# Mycobacterium tuberculosis Rv2629 Uncharacterized protein Rv2629

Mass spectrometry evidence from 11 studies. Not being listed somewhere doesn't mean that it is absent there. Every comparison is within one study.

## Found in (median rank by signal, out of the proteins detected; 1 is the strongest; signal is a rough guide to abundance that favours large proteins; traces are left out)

  cultured cells | no. 230 of 2000 (11 studies, middle half 120 to 570)

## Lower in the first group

  corramycin (0.125x MIC, 5 d) vs DMSO [Mycobacterium tuberculosis H37Ra cells grown in 7H9 medium with OADC]: 2.8× (n=4)
  acid stress pH 4.5 vs pH 6.5 [cell lysate of Mycobacterium tuberculosis clinical isolate S169 cultures]: 3.4× (n=3)
  streptomycin and telaprevir vs streptomycin alone [cell pellets of Mycobacterium tuberculosis cultures]: 1.6× (n=3)